## Protein changes in human hepatocellular carcinoma tissue compared with healthy liver

Hepatocellular carcinoma (HCC) tissue was compared with liver biopsies from people without liver damage by label-free LC-MS/MS of the total proteome. HCC is the main primary liver cancer and often arises in livers damaged by chronic disease, including fatty liver disease.

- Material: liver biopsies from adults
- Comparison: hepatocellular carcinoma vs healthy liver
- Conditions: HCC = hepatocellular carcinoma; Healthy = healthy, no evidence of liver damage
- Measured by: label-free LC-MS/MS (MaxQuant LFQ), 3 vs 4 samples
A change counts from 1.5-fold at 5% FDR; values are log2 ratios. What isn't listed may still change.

Of 2010 proteins compared, 1 was higher and 16 lower in “HCC” than in “Healthy”.

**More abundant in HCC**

| symbol | description | log2 ratio | replicates agreeing | q |
| --- | --- | --- | --- | --- |
| MVP | Major vault protein | +2.1 | 3/3 | 0.05 |

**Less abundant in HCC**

| gene | protein name | log2 ratio | replicates agreeing | q |
| --- | --- | --- | --- | --- |
| GLDC | Glycine dehydrogenase (decarboxylating), mitochondrial | -6.0 | 3/3 | 0.003 |
| GNMT | Glycine N-methyltransferase | -5.4 | 2/2 | 0.04 |
| FTCD | Formimidoyltransferase-cyclodeaminase | -5.0 | 3/3 | 0.003 |
| SARDH | Sarcosine dehydrogenase, mitochondrial | -4.9 | 2/2 | 0.03 |
| GPT | Alanine aminotransferase 1 | -4.8 | 3/3 | 0.05 |
| GYS2 | Glycogen [starch] synthase, liver | -4.3 | 3/3 | 0.03 |
| RDH16 | Retinol dehydrogenase 16 | -3.7 | 3/3 | 0.05 |
| SEC14L2 | SEC14-like protein 2 | -3.5 | 3/3 | 0.03 |
| CYP4A11 | Cytochrome P450 4A11 | -3.5 | 3/3 | 0.03 |
| AKR1D1 | Aldo-keto reductase family 1 member D1 | -3.4 | 3/3 | 0.03 |
| BHMT | Betaine--homocysteine S-methyltransferase 1 | -3.2 | 3/3 | 0.05 |
| RIDA | 2-iminobutanoate/2-iminopropanoate deaminase | -2.8 | 3/3 | 0.03 |
| SLC27A5 | Long-chain fatty acid transport protein 5 | -2.7 | 2/2 | 0.05 |
| ABCB11 | Bile salt export pump | -2.6 | 3/3 | 0.05 |
| PALM3 | Paralemmin-3 | -2.2 | 3/3 | 0.05 |
| MMUT | Methylmalonyl-CoA mutase, mitochondrial | -2.0 | 3/3 | 0.05 |

The lower proteins are mostly differentiated hepatocyte enzymes, notably of glycine, sarcosine and one-carbon metabolism (GLDC, GNMT, SARDH, BHMT), glycogen synthesis, and bile acid handling (AKR1D1, ABCB11, SLC27A5). Loss of GNMT is a known feature of HCC. Tumours differ considerably from one patient to another.